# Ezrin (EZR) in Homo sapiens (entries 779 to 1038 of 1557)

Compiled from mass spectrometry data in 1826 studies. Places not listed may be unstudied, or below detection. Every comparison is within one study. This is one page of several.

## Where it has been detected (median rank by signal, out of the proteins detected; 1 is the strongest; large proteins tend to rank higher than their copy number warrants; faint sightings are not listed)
* bone marrow mesenchymal stem cells | #660 of 4000 (3 studies, 250 to 780)
* pelvis | #780 of 5400 (1 study)
* SK-N-BE(2)-C cells | #730 of 4700 (1 study)
* muscle-tendon tissue | #580 of 3000 (1 study)
* gastric tumor stroma | #420 of 1500 (1 study)
* NCI-H1650 cells | #630 of 3300 (1 study)
* primary hepatocytes | #760 of 4900 (3 studies, 740 to 1000)
* blood serum | #270 of 630 (3 studies, 120 to 510)
* drain fluid | #420 of 1500 (1 study)
* thrombus | #460 of 1800 (2 studies, 140 to 790)
* SK-N-SH cells | #630 of 3300 (1 study)
* Flp-In T-REx 293 cells | #1000 of 8300 (1 study)
* femoral artery | #670 of 3600 (1 study)
* colon submucosa/wall | #610 of 3000 (1 study)
* white blood cells | #520 of 2100 (2 studies, 310 to 720)
* meninges | #600 of 2800 (2 studies, 580 to 610)
* reticulocytes | #390 of 1200 (1 study)
* ME-1 cells | #870 of 5800 (1 study)
* iPSC-derived neural stem cells (Homo sapiens with Dengue virus) | #440 of 1500 (1 study)
* iPSC-derived midbrain progenitor cells | #940 of 6700 (1 study)
* teratoma | #680 of 3400 (1 study)
* trigeminal ganglion | #550 of 2300 (1 study)
* kidney stone | #230 of 400 (1 study)
* NCI-H660 cells | #1100 of 9500 (1 study)
* iris | #610 of 2800 (1 study)
* PEER cells | #680 of 3400 (1 study)
* mitral valve | #640 of 3000 (1 study)
* infected red blood cells (Plasmodium falciparum with Homo sapiens) | #510 of 1900 (1 study)
* sweat | #360 of 920 (2 studies, 330 to 390)
* circulating osteoprogenitor cells | #640 of 2900 (1 study)
* hair shaft | #250 of 440 (2 studies, 200 to 300)
* JJN-3 cells | #1100 of 8400 (1 study)
* follicular fluid | #380 of 980 (1 study)
* spinal cord | #350 of 820 (1 study)
* lymph node perfusate | #470 of 1500 (1 study)
* NCI-H292 cells | #550 of 2000 (1 study)
* iPSC-derived neural stem cells | #470 of 1500 (1 study)
* patient-derived glioblastoma cells | #780 of 4100 (1 study)
* temporal cortex | #850 of 4800 (2 studies, 610 to 1100)
* iPSC-derived podocytes | #730 of 3400 (1 study)
* OMM2.5 cells | #730 of 3400 (1 study)
* visceral adipose tissue | #600 of 2300 (3 studies, 460 to 1200)
* SCC-25 cells | #720 of 3300 (1 study)
* prostate tumor orthograft (Homo sapiens with Mus musculus) | #690 of 3000 (1 study)
* LNCaP cells | #890 of 5000 (8 studies, middle half 640 to 1100)
* liver | #870 of 4700 (21 studies, middle half 690 to 1100)
* red blood cells | #370 of 800 (4 studies, 230 to 410)
* dental pulp | #380 of 870 (1 study)
* infrarenal aorta | #640 of 2300 (1 study)
* ES-2 cells | #910 of 4800 (1 study)
* HFF cells infected with parasites (Toxoplasma gondii with Homo sapiens) | #840 of 4000 (1 study)
* leukocytes | #390 of 880 (1 study)
* skin mast cells | #720 of 2900 (1 study)
* umbilical artery | #300 of 500 (1 study)
* synovial fibroblasts | #850 of 4100 (2 studies, 810 to 890)
* iPSC-derived neural stem cells (Homo sapiens with Zika virus) | #520 of 1500 (1 study)
* RD cells (Homo sapiens with Enterovirus A71) | #680 of 2600 (1 study)
* amygdala | #560 of 1700 (1 study)
* sural nerve | #410 of 920 (1 study)
* hepatocyte spheroids | #780 of 3200 (3 studies, 420 to 790)
* iPSC-derived endothelial cells | #1100 of 6700 (1 study)
* skull | #900 of 4200 (2 studies, 810 to 990)
* thoracic aorta | #1200 of 6800 (1 study)
* OV231 cells | #1200 of 7200 (1 study)
* Huh7 cells (Homo sapiens with Dengue virus) | #600 of 1800 (1 study)
* outer annulus fibrosus | #550 of 1500 (1 study)
* HBLAK cells | #700 of 2400 (1 study)
* stool microbiome (microbial community with Homo sapiens) | #380 of 720 (1 study)
* MRC-5 cells | #850 of 3500 (3 studies, 290 to 880)
* articular chondrocytes | #910 of 4000 (2 studies, 360 to 1500)
* inner annulus fibrosus | #450 of 970 (1 study)
* cultured adipocytes | #1100 of 6000 (1 study)
* HepaRG cells | #690 of 2200 (3 studies, 450 to 910)
* vitreous humor | #350 of 560 (1 study)
* H4 cells | #1100 of 5100 (1 study)
* pancreatic tumor stroma | #660 of 1900 (1 study)
* subplate | #440 of 830 (1 study)
* iPSC-derived midbrain dopaminergic neurons | #1300 of 6800 (2 studies, 950 to 1600)
* cortical neurons | #720 of 2200 (1 study)
* breast lobules | #470 of 900 (1 study)
* UPMM3 cells | #890 of 3200 (1 study)
* cartilage chondrocytes | #870 of 3100 (1 study)
* RH36 cells | #1000 of 4300 (1 study)
* OVSAHO cells | #1100 of 5000 (1 study)
* motor cortex | #890 of 3000 (1 study)
* coronary artery | #480 of 880 (1 study)
* surgical drain fluid | #670 of 1700 (1 study)
* CuFi-5 cells | #990 of 3700 (1 study)
* A2780 cells | #1300 of 6100 (4 studies, 690 to 2600)
* hepatocytes | #990 of 3500 (7 studies, 610 to 1500)
* adipose-derived stem cells | #920 of 3100 (1 study)
* pelvis bone marrow | #1200 of 5500 (1 study)
* substantia nigra | #950 of 3200 (4 studies, 390 to 1200)
* iPSC-derived cortical neurons | #1200 of 5500 (2 studies, 510 to 2000)
* HEL cells | #1200 of 5500 (1 study)
* adipose tissue mast cells | #920 of 3000 (1 study)
* cerebrospinal fluid | #540 of 1000 (3 studies, 350 to 590)
* diffuse intrinsic pontine glioma cells | #990 of 3300 (1 study)
* middle temporal gyrus | #980 of 3200 (1 study)
* peripheral blood leukocytes | #1100 of 4100 (1 study)
* inner limiting membrane | #460 of 670 (1 study)
* chorionic villus | #460 of 680 (1 study)
* sensorimotor cortex | #1000 of 3200 (1 study)
* dermis | #860 of 2300 (3 studies, 400 to 1500)
* LOUCY cells | #1100 of 3600 (1 study)
* carotid atherosclerotic plaque | #990 of 3000 (2 studies, 630 to 1400)
* nucleus pulposus | #520 of 830 (1 study)
* aqueous humor | #510 of 780 (3 studies, 340 to 760)
* subcutaneous adipose tissue | #1100 of 3900 (3 studies, 940 to 1300)
* OMM2.3 cells | #1000 of 3300 (1 study)
* MEL202 R625G-DEG cells | #1600 of 7900 (1 study)
* epiretinal membrane | #620 of 1200 (1 study)
* NCH82 cells | #940 of 2600 (1 study)
* dental plaque (microbial community with Homo sapiens) | #930 of 2500 (1 study)
* Purkinje cells | #1100 of 3400 (1 study)
* paraganglioma | #1100 of 3500 (1 study)
* bone marrow reticulocytes | #820 of 1700 (1 study)
* gingival epithelial cells | #670 of 1100 (1 study)
* cerebellar cortex | #680 of 1100 (2 studies, 420 to 950)
* cerebellum | #1200 of 3500 (4 studies, 750 to 1400)
* UPMM2 cells | #1100 of 3000 (1 study)
* telencephalic organoids | #1600 of 5900 (1 study)
* skull bone marrow | #1400 of 4300 (1 study)
* HEL92.1.7 cells | #1700 of 5800 (1 study)
* NP/inner annulus fibrosus | #690 of 990 (1 study)
* skeletal muscle fibers | #1100 of 2300 (2 studies, 950 to 1200)
* skeletal muscle | #1100 of 2400 (10 studies, middle half 600 to 1700)
* intervertebral disc (Homo sapiens with Mycobacterium tuberculosis) | #910 of 1400 (1 study)
* intervertebral disc | #920 of 1400 (1 study)
* aortic valve | #1600 of 3800 (1 study)
* soleus muscle | #1800 of 4700 (2 studies, 1100 to 2500)
* BT40 cells | #1800 of 4600 (1 study)
* brown adipocytes | #1500 of 3100 (1 study)
* skeletal muscle myotubes | #1700 of 3400 (2 studies, 1600 to 1700)
* vertebra bone marrow | #2100 of 5400 (1 study)
* ovary | #1800 of 3600 (2 studies, 580 to 2900)
* anterior lens capsule | #2200 of 5500 (1 study)
* feces (microbial community with Homo sapiens) | #1800 of 3000 (1 study)
* platelets | #1900 of 3100 (1 study)
* iPSC-derived dopaminergic neurons | #3100 of 8800 (1 study)
* temporal artery | #2200 of 4200 (1 study)
* occipital artery | #2400 of 4200 (1 study)
* D283 Med cells | #3700 of 9600 (1 study)

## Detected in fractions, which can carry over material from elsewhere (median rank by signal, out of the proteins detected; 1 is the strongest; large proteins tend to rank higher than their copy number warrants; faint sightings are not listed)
* KM12L4a cells, culture medium | #5 of 2700 (1 study)
* bronchial epithelial cells, mucus | #8 of 4000 (1 study)
* nasal epithelial cells, mucus | #8 of 4000 (1 study)
* HUVEC, extracellular vesicles (Homo sapiens with Zika virus) | #9 of 660 (1 study)
* regulatory T cells, extracellular vesicles | #11 of 840 (1 study)
* retinal pigment epithelium, mitochondria-enriched fraction | #28 of 4100 (1 study)
* HCT116 cells, culture medium | #22 of 2400 (2 studies, 13 to 30)
* HCT116 cells, membranes | #25 of 3100 (2 studies, 12 to 38)
* SUIT-2 cells, culture medium | #23 of 1900 (1 study)
* CD4+ T cells, extracellular vesicles | #18 of 1000 (1 study)
* PANC-1 cells, extracellular vesicles | #30 of 2500 (1 study)
* stomach, ultrafiltrate below 10 kDa | #25 of 1700 (1 study)
* bronchial epithelial cells, apical secretome | #14 of 500 (1 study)
* MCF7 cells, membrane and organelle fraction | #27 of 1800 (1 study)
* pancreatic ductal adenocarcinoma cells, secretome | #36 of 3100 (1 study)
* colorectal cancer cell lines, culture medium | #42 of 4100 (1 study)
* Capan-2 cells, culture medium | #16 of 560 (1 study)
* CD8+ T cells, extracellular vesicles | #17 of 580 (1 study)
* amniotic fluid, extracellular vesicles | #42 of 3400 (3 studies, 31 to 110)
* HCT116 cells, cytoplasm | #40 of 3000 (2 studies, 22 to 59)
* fibroblasts, organelles | #61 of 6700 (1 study)
* iPSC-derived astrocytes, extracellular vesicles | #46 of 3600 (1 study)
* fetal cortex cerebroids, cellular CHAPS-soluble fraction | #40 of 2700 (1 study)
* JEG-3 cells, extracellular vesicles (Homo sapiens with Zika virus) | #31 of 1600 (1 study)
* fibroblasts, organelles (Homo sapiens with Murine respirovirus) | #63 of 6700 (1 study)
* NCCIT cells, membranes | #45 of 3400 (1 study)
* LoVo cells, culture medium | #36 of 2100 (1 study)
* pancreatic cells, culture medium | #15 of 370 (1 study)
* pancreatic cancer cell lines, nucleus | #44 of 2800 (1 study)
* glioblastoma cells, mitochondria-associated membranes | #72 of 7500 (1 study)
* stomach, ultrafiltrate fraction (<10 kDa) | #17 of 410 (1 study)
* ARPE-19 cells, early endosomes | #44 of 2600 (1 study)
* MOLM-14 cells, extracellular vesicles | #47 of 2800 (1 study)
* BxPC-3 cells, extracellular vesicles (Homo sapiens with Rattus norvegicus) | #28 of 960 (1 study)
* pancreatic cancer cell lines, culture medium | #52 of 2900 (2 studies, 46 to 59)
* Caco-2 cells, extracellular vesicles | #40 of 1700 (1 study)
* OMM2.5 cells, extracellular vesicles | #39 of 1600 (1 study)
* JEG-3 cells, extracellular vesicles | #40 of 1600 (1 study)
* appendix, lysosome-enriched fraction | #46 of 2100 (1 study)
* urine, extracellular vesicles | #34 of 1100 (11 studies, middle half 17 to 260)
* glioma cells, extracellular vesicles | #32 of 980 (1 study)
* A549 cells, early endosomes (Homo sapiens with Influenza A virus) | #88 of 7400 (1 study)
* MCF10A cells, extracellular vesicles | #33 of 1000 (3 studies, 20 to 110)
* Jurkat cells, extracellular vesicles | #58 of 3100 (2 studies, 38 to 79)
* iPSC-derived astrocytes, extracellular vesicles (Homo sapiens with JC polyomavirus) | #64 of 3600 (1 study)
* LoVo cells, extracellular vesicles | #48 of 2000 (1 study)
* K562 cells, lysosomal insoluble fraction | #66 of 3600 (1 study)
* LAPC-4 cells, extracellular vesicles | #83 of 5600 (1 study)
* Huh7 cells, culture medium | #42 of 1400 (1 study)
* BEAS-2B cells, nucleus | #67 of 3600 (1 study)
* intestinal organoids, culture medium | #11 of 92 (1 study)
* pancreatic cancer cell lines, cell surface | #70 of 3600 (1 study)
* H1299 cells, extracellular vesicles | #30 of 640 (1 study)
* salivary pellicle, pellicle | #25 of 450 (1 study)
* HaCaT cells, culture medium | #40 of 1100 (3 studies, 18 to 65)
* SW480 cells, extracellular vesicles | #48 of 1600 (2 studies, 33 to 64)
* HCT116 cells, extracellular vesicles | #43 of 1200 (2 studies, 26 to 60)
* HNSCC cell lines, culture medium | #67 of 3000 (1 study)
* trophectoderm stem cells, extracellular vesicles | #60 of 2300 (1 study)
* HEK293T cells, microsomes | #110 of 6400 (1 study)
* K562 cells, lysosomes | #82 of 3700 (1 study)
* BxPC-3 cells, culture medium | #69 of 2600 (1 study)
* K562 cells, NP-40-soluble fraction | #100 of 5400 (1 study)
* HCT116 cells, nucleus | #77 of 3100 (4 studies, 14 to 220)
* 16HBE14o- cells, extracellular vesicles | #40 of 830 (1 study)
* seminal plasma, extracellular vesicles | #66 of 2200 (1 study)
* HPDE cells, culture medium | #62 of 2000 (1 study)
* MIA PaCa-2 cells, soluble fraction | #65 of 2000 (1 study)
* PLB-985 cells, extracellular vesicles | #59 of 1500 (1 study)
* 16HBE14o- cells, microvesicles (Homo sapiens with Mycobacteroides abscessus) | #110 of 4500 (1 study)
* U2OS cells, mitochondrial membranes | #97 of 3600 (1 study)
* PLB-985 cells, extracellular vesicles (Homo sapiens with Aspergillus fumigatus) | #63 of 1500 (1 study)
* Caco-2 cells, membranes | #83 of 2600 (1 study)
* HT-1197 cells, amyloid fraction | #63 of 1500 (1 study)
* H2228 cells, culture medium | #60 of 1300 (1 study)
* MIA PaCa-2 cells, culture medium | #83 of 2500 (3 studies, 37 to 83)
* SiHa cells, cytoplasm | #77 of 2200 (1 study)
* ARPE-19 cells, extracellular vesicles | #69 of 1700 (1 study)
* WI-26 fibroblasts, culture medium | #74 of 2000 (1 study)
* HT-29 cells, extracellular vesicles | #81 of 2300 (1 study)
* AsPC-1 cells, culture medium | #62 of 1300 (1 study)
* Expi293F cells, extracellular vesicles | #91 of 2900 (1 study)
* brain microvascular endothelial cells, culture medium | #70 of 1700 (1 study)
* A431 cells, culture medium | #60 of 1100 (1 study)
* A3.01 cells, extracellular vesicles | #50 of 770 (1 study)
* OE21 cells, culture medium | #64 of 1200 (1 study)
* ascites, extracellular vesicles | #75 of 1600 (2 studies, 33 to 120)
* AGS cells, extracellular vesicles (Homo sapiens with Helicobacter pylori) | #74 of 1600 (1 study)
* 1411H cells, culture medium | #59 of 990 (1 study)
* RKO cells, culture medium | #88 of 2200 (1 study)
* T cells, extracellular vesicles | #45 of 560 (1 study)
* iPSC-derived astrocytes, culture medium | #110 of 3100 (1 study)
* placenta, extracellular matrix | #66 of 1100 (1 study)
* IMR-90 cells, soluble fraction | #170 of 7100 (1 study)
* HEK293 cells, mitochondria | #120 of 3400 (5 studies, 41 to 1000)
* MDA-MB-231 cells, culture medium | #100 of 2300 (4 studies, 88 to 190)
* spinal microtissues, culture medium | #61 of 830 (1 study)
* Ewing sarcoma xenograft tumors, plasma membrane (Homo sapiens with Mus musculus) | #91 of 1800 (1 study)
* fibroblasts, cytosol (Homo sapiens with Murine respirovirus) | #170 of 5900 (1 study)
* lung cancer cell lines, culture medium | #140 of 4100 (1 study)
* DOK cells, migrasomes | #100 of 2300 (1 study)
* fetal cortex cerebroids, soluble ECM fraction | #120 of 2800 (1 study)
* LN-308 cells, culture medium | #72 of 1100 (1 study)
* Caco-2 cells, culture medium | #100 of 2100 (2 studies, 96 to 110)
* SW480 cells, culture medium | #140 of 3700 (2 studies)
* fibroblasts, cytosol | #180 of 6100 (1 study)
* AGS cells, extracellular vesicles | #88 of 1400 (1 study)
* hippocampus, lysis buffer extract | #150 of 4300 (1 study)
* COLO 205 cells, extracellular vesicles | #110 of 2100 (1 study)
* SW1573 cells, culture medium | #74 of 970 (1 study)
* apoptotic bodies, extracellular vesicles | #110 of 2200 (1 study)
* keratinocytes, integrin adhesion complexes | #93 of 1500 (1 study)
* AMO-1 cells, cell surface | #120 of 2200 (1 study)
* C91/PL cells, virions (Homo sapiens with Human T-lymphotropic virus 1) | #120 of 2100 (1 study)
* BxPC-3 cells, extracellular vesicles | #160 of 3600 (2 studies, 20 to 290)
* prostate cancer cells, culture medium | #150 of 3600 (2 studies, 79 to 230)
* 786-O cells, extracellular vesicles | #68 of 690 (1 study)